**Aedes aegypti 5573238 Succinate dehydrogenase [ubiquinone] iron-sulfur subunit, mitochondrial**

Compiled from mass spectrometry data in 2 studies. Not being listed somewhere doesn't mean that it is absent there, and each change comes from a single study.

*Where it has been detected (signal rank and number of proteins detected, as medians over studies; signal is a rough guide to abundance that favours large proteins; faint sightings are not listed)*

  adult female — no. 100 of 450 (1 study)
  testis (Aedes aegypti with Wolbachia pipientis) — no. 340 of 2400 (1 study)
  larva — no. 220 of 860 (1 study)
  embryo (Aedes aegypti with Wolbachia pipientis) — no. 720 of 1000 (1 study)

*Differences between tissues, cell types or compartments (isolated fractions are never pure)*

  early embryo vs testis, in Aedes aegypti: 4.4-fold lower (n=3)